Title: pfh1 ATP-dependent DNA helicase pfh1, Schizosaccharomyces pombe

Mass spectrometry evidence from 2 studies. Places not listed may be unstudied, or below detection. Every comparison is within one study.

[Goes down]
phosphate-free medium for 4 h vs before starvation — Schizosaccharomyces pombe whole-cell lysates — 1.3×
phosphate-free medium for 8 h vs before starvation — Schizosaccharomyces pombe whole-cell lysates — 2.8×
phosphate-free medium for 12 h vs before starvation — Schizosaccharomyces pombe whole-cell lysates — 3.7×
phosphate-free medium for 24 h vs before starvation — Schizosaccharomyces pombe whole-cell lysates — 4.8×
phosphate starvation for 12 h vs phosphate-replete medium — culture medium of Schizosaccharomyces pombe cells grown in defined synthetic medium for 12 h — 2× (n=3)